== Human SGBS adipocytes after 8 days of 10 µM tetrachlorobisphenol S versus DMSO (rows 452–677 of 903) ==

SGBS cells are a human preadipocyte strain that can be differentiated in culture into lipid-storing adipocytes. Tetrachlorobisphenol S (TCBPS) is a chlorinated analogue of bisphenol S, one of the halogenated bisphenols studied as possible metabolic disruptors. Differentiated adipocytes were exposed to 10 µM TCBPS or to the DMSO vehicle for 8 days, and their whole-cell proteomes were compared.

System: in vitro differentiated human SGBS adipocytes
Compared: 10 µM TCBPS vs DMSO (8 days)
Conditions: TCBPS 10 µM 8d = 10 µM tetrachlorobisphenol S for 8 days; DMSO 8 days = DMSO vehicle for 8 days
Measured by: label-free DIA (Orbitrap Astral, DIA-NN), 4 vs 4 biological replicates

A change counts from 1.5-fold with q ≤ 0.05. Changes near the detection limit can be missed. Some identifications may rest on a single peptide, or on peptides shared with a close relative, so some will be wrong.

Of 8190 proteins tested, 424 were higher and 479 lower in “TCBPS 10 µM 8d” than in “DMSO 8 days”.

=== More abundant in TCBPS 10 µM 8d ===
THYN1, Thymocyte nuclear protein 1 [1.8x, 4/4 agree]
SERPINF1, Pigment epithelium-derived factor [1.8x, 4/4 agree]
CLTB, Clathrin light chain B [1.8x, 4/4 agree]
PPTC7, Protein phosphatase PTC7 homolog [1.7x, 4/4 agree]
POLR2L, DNA-directed RNA polymerases I, II, and III subunit RPABC5 [1.7x, 4/4 agree]
FBXL15, F-box/LRR-repeat protein 15 [1.7x, 4/4 agree]
NSDHL, Sterol-4-alpha-carboxylate 3-dehydrogenase, decarboxylating [1.7x, 4/4 agree]
EHHADH, Peroxisomal bifunctional enzyme [1.7x, 4/4 agree]
FAM177A1, Protein FAM177A1 [1.7x, 2/2 agree]
DUSP23, Dual specificity protein phosphatase 23 [1.7x, 4/4 agree]
DGKQ, Diacylglycerol kinase theta [1.7x, 4/4 agree]
KXD1, KxDL motif-containing protein 1 [1.7x, 4/4 agree]
COL5A3, Collagen alpha-3(V) chain [1.7x, 4/4 agree]
MRAP, Melanocortin-2 receptor accessory protein [1.7x, 4/4 agree]
DOCK11, Dedicator of cytokinesis protein 11 [1.7x, 4/4 agree]
PGM1, Phosphoglucomutase-1 [1.7x, 4/4 agree]
ENTPD5, Nucleoside diphosphate phosphatase ENTPD5 [1.7x, 4/4 agree]
LRRN4CL, LRRN4 C-terminal-like protein [1.7x, 4/4 agree]
AKAP5, A-kinase anchor protein 5 [1.7x, 4/4 agree]
RNF185, E3 ubiquitin-protein ligase RNF185 [1.7x, 4/4 agree]
THOC2, THO complex subunit 2 [1.7x, 4/4 agree]
MT-CYB, Cytochrome b [1.7x, 4/4 agree]
CIAO3, Cytosolic iron-sulfur assembly component 3 [1.7x, 4/4 agree]
GPAT3, Glycerol-3-phosphate acyltransferase 3 [1.7x, 4/4 agree]
SAR1A, Small COPII coat GTPase SAR1A [1.7x, 4/4 agree]
CYB561A3, Lysosomal membrane ascorbate-dependent ferrireductase CYB561A3 [1.7x, 4/4 agree]
AK2, Adenylate kinase 2, mitochondrial [1.7x, 4/4 agree]
COA3, Cytochrome c oxidase assembly factor 3 homolog, mitochondrial [1.7x, 4/4 agree]
ITGA6, Integrin alpha-6 [1.7x, 4/4 agree]
ADCY2, Adenylate cyclase type 2 [1.7x, 4/4 agree]
TSKU, Tsukushi [1.7x, 4/4 agree]
GPT2, Alanine aminotransferase 2 [1.7x, 4/4 agree]
RBM22, Pre-mRNA-splicing factor RBM22 [1.7x, 4/4 agree]
PFDN6, Prefoldin subunit 6 [1.7x, 4/4 agree]
PPIP5K1, Inositol hexakisphosphate and diphosphoinositol-pentakisphosphate kinase 1 [1.7x, 4/4 agree]
RPS26, Small ribosomal subunit protein eS26 [1.7x, 4/4 agree]
MED30, Mediator of RNA polymerase II transcription subunit 30 [1.7x, 4/4 agree]
STYX, Serine/threonine/tyrosine-interacting protein [1.7x, 4/4 agree]
MTARC2, Mitochondrial amidoxime reducing component 2 [1.7x, 4/4 agree]
ZNHIT2, Zinc finger HIT domain-containing protein 2 [1.7x, 4/4 agree]
AK4, Adenylate kinase 4, mitochondrial [1.7x, 4/4 agree]
RPS12, Small ribosomal subunit protein eS12 [1.7x, 4/4 agree]
TANC2, Protein TANC2 [1.7x, 4/4 agree]
CRCP, DNA-directed RNA polymerase III subunit RPC9 [1.7x, 4/4 agree]
PGRMC1, Membrane-associated progesterone receptor component 1 [1.7x, 4/4 agree]
PRKAR2B, cAMP-dependent protein kinase type II-beta regulatory subunit [1.7x, 4/4 agree]
LIPT1, Lipoyl amidotransferase LIPT1, mitochondrial [1.7x, 4/4 agree]
ITIH5, Inter-alpha-trypsin inhibitor heavy chain H5 [1.7x, 4/4 agree]
PUS10, tRNA pseudouridine synthase Pus10 [1.7x, 4/4 agree]
MFSD9, Major facilitator superfamily domain-containing protein 9 [1.7x, 4/4 agree]
MRPS16, Small ribosomal subunit protein bS16m [1.7x, 4/4 agree]
YIPF2, Protein YIPF2 [1.7x, 4/4 agree]
ACAD11, Acyl-CoA dehydrogenase family member 11 [1.7x, 4/4 agree]
ZYG11B, Protein zyg-11 homolog B [1.6x, 4/4 agree]
CIAO2A, Cytosolic iron-sulfur assembly component 2A [1.6x, 4/4 agree]
DPM3, Dolichol-phosphate mannosyltransferase subunit 3 [1.6x, 4/4 agree]
ELP3, Elongator complex protein 3 [1.6x, 4/4 agree]
TXLNG, Gamma-taxilin [1.6x, 4/4 agree]
TLE1, Transducin-like enhancer protein 1 [1.6x, 4/4 agree]
SLC35B1, Solute carrier family 35 member B1 [1.6x, 4/4 agree]
UBXN1, UBX domain-containing protein 1 [1.6x, 4/4 agree]
ATP6V1F, V-type proton ATPase subunit F [1.6x, 3/3 agree]
SF3B4, Splicing factor 3B subunit 4 [1.6x, 4/4 agree]
TMEM53, Transmembrane protein 53 [1.6x, 4/4 agree]
ACADL, Long-chain specific acyl-CoA dehydrogenase, mitochondrial [1.6x, 4/4 agree]
DHRS11, Dehydrogenase/reductase SDR family member 11 [1.6x, 4/4 agree]
TSPO, Translocator protein [1.6x, 4/4 agree]
EHD1, EH domain-containing protein 1 [1.6x, 4/4 agree]
FHIP2B, FHF complex subunit HOOK-interacting protein 2B [1.6x, 4/4 agree]
TRAF3IP2, E3 ubiquitin ligase TRAF3IP2 [1.6x, 4/4 agree]
YAP1, Transcriptional coactivator YAP1 [1.6x, 4/4 agree]
SLC19A1, Reduced folate transporter [1.6x, 4/4 agree]
BLOC1S2, Biogenesis of lysosome-related organelles complex 1 subunit 2 [1.6x, 4/4 agree]
IMMP2L, Mitochondrial inner membrane protease subunit 2 [1.6x, 4/4 agree]
PRDX5, Peroxiredoxin-5, mitochondrial [1.6x, 4/4 agree]
CCDC69, Coiled-coil domain-containing protein 69 [1.6x, 4/4 agree]
ACOT1, Acyl-coenzyme A thioesterase 1 [1.6x, 4/4 agree]
C18orf32, UPF0729 protein C18orf32 [1.6x, 4/4 agree]
ELP2, Elongator complex protein 2 [1.6x, 4/4 agree]
BLTP3A, Bridge-like lipid transfer protein family member 3A [1.6x, 4/4 agree]
IAH1, Isoamyl acetate-hydrolyzing esterase 1 homolog [1.6x, 4/4 agree]
ETFDH, Electron transfer flavoprotein-ubiquinone oxidoreductase, mitochondrial [1.6x, 4/4 agree]
OLAH, S-acyl fatty acid synthase thioesterase, medium chain [1.6x, 4/4 agree]
LPCAT3, Lysophospholipid acyltransferase 5 [1.6x, 4/4 agree]
ACAD8, Isobutyryl-CoA dehydrogenase, mitochondrial [1.6x, 4/4 agree]
MAPK11, Mitogen-activated protein kinase 11 [1.6x, 4/4 agree]
TBC1D9, TBC1 domain family member 9 [1.6x, 4/4 agree]
SNX16, Sorting nexin-16 [1.6x, 4/4 agree]
MRPL46, Large ribosomal subunit protein mL46 [1.6x, 4/4 agree]
NATD1, Protein NATD1 [1.6x, 4/4 agree]
DHCR7, 7-dehydrocholesterol reductase [1.6x, 4/4 agree]
C1D, Nuclear nucleic acid-binding protein C1D [1.6x, 3/3 agree]
WDR3, WD repeat-containing protein 3 [1.6x, 4/4 agree]
RPL37, Large ribosomal subunit protein eL37 [1.6x, 4/4 agree]
MIEF1, Mitochondrial dynamics protein MIEF1 [1.6x, 4/4 agree]
TAF9, Transcription initiation factor TFIID subunit 9 [1.6x, 4/4 agree]
PECR, Peroxisomal trans-2-enoyl-CoA reductase [1.6x, 4/4 agree]
STAMBPL1, AMSH-like protease [1.6x, 4/4 agree]
TRABD2A, Metalloprotease TIKI1 [1.6x, 4/4 agree]
ATP6AP1, V-type proton ATPase subunit S1 [1.6x, 4/4 agree]
SLC16A7, Monocarboxylate transporter 2 [1.6x, 4/4 agree]
PDK3, [Pyruvate dehydrogenase (acetyl-transferring)] kinase isozyme 3, mitochondrial [1.6x, 4/4 agree]
TM7SF2, Delta(14)-sterol reductase TM7SF2 [1.6x, 4/4 agree]
ADAM12, Disintegrin and metalloproteinase domain-containing protein 12 [1.6x, 4/4 agree]
DCAF8, DDB1- and CUL4-associated factor 8 [1.6x, 4/4 agree]
P2RY12, P2Y purinoceptor 12 [1.6x, 4/4 agree]
RERE, Arginine-glutamic acid dipeptide repeats protein [1.6x, 4/4 agree]
B3GALT6, Beta-1,3-galactosyltransferase 6 [1.6x, 4/4 agree]
GNG12, Guanine nucleotide-binding protein G(I)/G(S)/G(O) subunit gamma-12 [1.6x, 4/4 agree]
CISD2, CDGSH iron-sulfur domain-containing protein 2 [1.6x, 4/4 agree]
AMMECR1L, AMMECR1-like protein [1.6x, 4/4 agree]
ANK3, Ankyrin-3 [1.6x, 4/4 agree]
PEX26, Peroxisome assembly protein 26 [1.6x, 4/4 agree]

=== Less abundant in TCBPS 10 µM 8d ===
TMEM43, Transmembrane protein 43 [1.8x, 4/4 agree]
SUN2, SUN domain-containing protein 2 [1.8x, 4/4 agree]
RTN2, Reticulon-2 [1.8x, 4/4 agree]
ITGB5, Integrin beta-5 [1.8x, 4/4 agree]
SORBS3, Vinexin [1.8x, 4/4 agree]
NMI, N-myc-interactor [1.8x, 4/4 agree]
TRIM23, E3 ubiquitin-protein ligase TRIM23 [1.8x, 2/2 agree]
F3, Tissue factor [1.8x, 4/4 agree]
CTSB, Cathepsin B [1.7x, 4/4 agree]
ITGA3, Integrin alpha-3 [1.7x, 4/4 agree]
EPS8, Epidermal growth factor receptor kinase substrate 8 [1.7x, 4/4 agree]
ASMTL, Probable bifunctional dTTP/UTP pyrophosphatase/methyltransferase protein [1.7x, 4/4 agree]
ECM2, Extracellular matrix protein 2 [1.7x, 4/4 agree]
CDS2, Phosphatidate cytidylyltransferase 2 [1.7x, 4/4 agree]
LDB1, LIM domain-binding protein 1 [1.7x, 4/4 agree]
XPNPEP2, Xaa-Pro aminopeptidase 2 [1.7x, 3/3 agree]
MFAP5, Microfibrillar-associated protein 5 [1.7x, 3/3 agree]
CDKN1A, Cyclin-dependent kinase inhibitor 1 [1.7x, 4/4 agree]
ECM1, Extracellular matrix protein 1 [1.7x, 4/4 agree]
DCLK1, Serine/threonine-protein kinase DCLK1 [1.7x, 4/4 agree]
ZFP36L1, mRNA decay activator protein ZFP36L1 [1.7x, 4/4 agree]
EPM2A, Laforin [1.7x, 4/4 agree]
PEA15, Astrocytic phosphoprotein PEA-15 [1.7x, 4/4 agree]
SDC2, Syndecan-2 [1.7x, 4/4 agree]
TNFSF4, Tumor necrosis factor ligand superfamily member 4 [1.7x, 4/4 agree]
CNRIP1, CB1 cannabinoid receptor-interacting protein 1 [1.7x, 4/4 agree]
RGS10, Regulator of G-protein signaling 10 [1.7x, 4/4 agree]
CES1, Liver carboxylesterase 1 [1.7x, 4/4 agree]
DSE, Dermatan-sulfate epimerase [1.7x, 4/4 agree]
PCIF1, mRNA (2'-O-methyladenosine-N(6)-)-methyltransferase [1.7x, 4/4 agree]
KIAA0408, Uncharacterized protein KIAA0408 [1.7x, 4/4 agree]
PPIL4, Peptidyl-prolyl cis-trans isomerase-like 4 [1.7x, 4/4 agree]
RCN2, Reticulocalbin-2 [1.7x, 4/4 agree]
DUSP11, RNA/RNP complex-1-interacting phosphatase [1.7x, 4/4 agree]
CSRP1, Cysteine and glycine-rich protein 1 [1.7x, 4/4 agree]
TRIP6, Thyroid receptor-interacting protein 6 [1.7x, 4/4 agree]
MICALL2, MICAL-like protein 2 [1.7x, 4/4 agree]
CSNK1G2, Casein kinase I isoform gamma-2 [1.7x, 4/4 agree]
ITGBL1, Integrin beta-like protein 1 [1.7x, 4/4 agree]
SHISA4, Protein shisa-4 [1.7x, 4/4 agree]
TRIOBP, TRIO and F-actin-binding protein [1.7x, 4/4 agree]
PLS1, Plastin-1 [1.7x, 4/4 agree]
HIP1, Huntingtin-interacting protein 1 [1.7x, 4/4 agree]
CERCAM, Inactive glycosyltransferase 25 family member 3 [1.7x, 4/4 agree]
LRP1B, Low-density lipoprotein receptor-related protein 1B [1.7x, 4/4 agree]
PRKCA, Protein kinase C alpha type [1.7x, 4/4 agree]
POM121C, Nuclear envelope pore membrane protein POM 121C [1.7x, 4/4 agree]
HMGN3, High mobility group nucleosome-binding domain-containing protein 3 [1.7x, 4/4 agree]
CYSTM1, Cysteine-rich and transmembrane domain-containing protein 1 [1.7x, 4/4 agree]
TRIM2, Tripartite motif-containing protein 2 [1.7x, 4/4 agree]
ABI3BP, Target of Nesh-SH3 [1.7x, 4/4 agree]
LPIN1, Phosphatidate phosphatase LPIN1 [1.7x, 4/4 agree]
PPP1R18, Phostensin [1.7x, 4/4 agree]
CCND1, G1/S-specific cyclin-D1 [1.7x, 4/4 agree]
LIMS3/LIMS4, LIM and senescent cell antigen-like-containing domain protein 3 [1.7x, 4/4 agree]
DNAJC5, DnaJ homolog subfamily C member 5 [1.7x, 4/4 agree]
MYOF, Myoferlin [1.7x, 4/4 agree]
SASH1, SAM and SH3 domain-containing protein 1 [1.7x, 4/4 agree]
ARHGEF17, Rho guanine nucleotide exchange factor 17 [1.7x, 4/4 agree]
MAOA, Amine oxidase [flavin-containing] A [1.7x, 4/4 agree]
DYNC2LI1, Cytoplasmic dynein 2 light intermediate chain 1 [1.7x, 4/4 agree]
CBX5, Chromobox protein homolog 5 [1.7x, 4/4 agree]
HMGA2, High mobility group protein HMGI-C [1.7x, 4/4 agree]
ASAP2, Arf-GAP with SH3 domain, ANK repeat and PH domain-containing protein 2 [1.7x, 4/4 agree]
SLC16A3, Monocarboxylate transporter 4 [1.7x, 4/4 agree]
MMP14, Matrix metalloproteinase-14 [1.7x, 4/4 agree]
TMEM165, Putative divalent cation/proton antiporter TMEM165 [1.7x, 4/4 agree]
BACE1, Beta-secretase 1 [1.7x, 4/4 agree]
TUBB, Tubulin beta chain [1.7x, 4/4 agree]
SULT1A1, Sulfotransferase 1A1 [1.7x, 4/4 agree]
GALNT5, Polypeptide N-acetylgalactosaminyltransferase 5 [1.7x, 4/4 agree]
RRAS2, Ras-related protein R-Ras2 [1.7x, 4/4 agree]
MAPT, Microtubule-associated protein tau [1.7x, 4/4 agree]
BLZF1, Golgin-45 [1.7x, 3/3 agree]
PSAP, Prosaposin [1.7x, 4/4 agree]
RAD1, Cell cycle checkpoint protein RAD1 [1.7x, 4/4 agree]
KLF13, Krueppel-like factor 13 [1.7x, 4/4 agree]
PLXNA3, Plexin-A3 [1.7x, 4/4 agree]
PTK7, Inactive tyrosine-protein kinase 7 [1.7x, 4/4 agree]
FILIP1, Filamin-A-interacting protein 1 [1.7x, 2/2 agree]
TMEM175, Endosomal/lysosomal proton channel TMEM175 [1.7x, 4/4 agree]
ARHGAP23, Rho GTPase-activating protein 23 [1.6x, 4/4 agree]
PRPF40B, Pre-mRNA-processing factor 40 homolog B [1.6x, 4/4 agree]
ARL6IP4, ADP-ribosylation factor-like protein 6-interacting protein 4 [1.6x, 4/4 agree]
GLA, Alpha-galactosidase A [1.6x, 4/4 agree]
VASP, Vasodilator-stimulated phosphoprotein [1.6x, 4/4 agree]
CD58, Lymphocyte function-associated antigen 3 [1.6x, 4/4 agree]
IFI16, Gamma-interferon-inducible protein 16 [1.6x, 4/4 agree]
STX3, Syntaxin-3 [1.6x, 4/4 agree]
EPB41L2, Band 4.1-like protein 2 [1.6x, 4/4 agree]
CCDC9B, Coiled-coil domain-containing protein 9B [1.6x, 4/4 agree]
CYP27A1, Sterol 26-hydroxylase, mitochondrial [1.6x, 4/4 agree]
RECK, Reversion-inducing cysteine-rich protein with Kazal motifs [1.6x, 4/4 agree]
SH3BP5L, SH3 domain-binding protein 5-like [1.6x, 4/4 agree]
PYGM, Glycogen phosphorylase, muscle form [1.6x, 4/4 agree]
H2AC21, Histone H2A type 2-B [1.6x, 3/3 agree]
CAV2, Caveolin-2 [1.6x, 4/4 agree]
MAP2K6, Dual specificity mitogen-activated protein kinase kinase 6 [1.6x, 4/4 agree]
CRABP2, Cellular retinoic acid-binding protein 2 [1.6x, 4/4 agree]
NHERF1, Na(+)/H(+) exchange regulatory cofactor NHE-RF1 [1.6x, 4/4 agree]
COL6A2, Collagen alpha-2(VI) chain [1.6x, 4/4 agree]
SCAF4, SR-related and CTD-associated factor 4 [1.6x, 4/4 agree]
RBFOX2, RNA binding protein fox-1 homolog 2 [1.6x, 4/4 agree]
IGSF8, Immunoglobulin superfamily member 8 [1.6x, 4/4 agree]
STARD13, StAR-related lipid transfer protein 13 [1.6x, 4/4 agree]
DPT, Dermatopontin [1.6x, 4/4 agree]
ALCAM, CD166 antigen [1.6x, 4/4 agree]
TRAM2, Translocating chain-associated membrane protein 2 [1.6x, 4/4 agree]
NUDT4, Diphosphoinositol polyphosphate phosphohydrolase 2 [1.6x, 4/4 agree]
ACTR1B, Beta-centractin [1.6x, 4/4 agree]
AGL, Glycogen debranching enzyme [1.6x, 4/4 agree]
RALA, Ras-related protein Ral-A [1.6x, 4/4 agree]
NPTN, Neuroplastin [1.6x, 4/4 agree]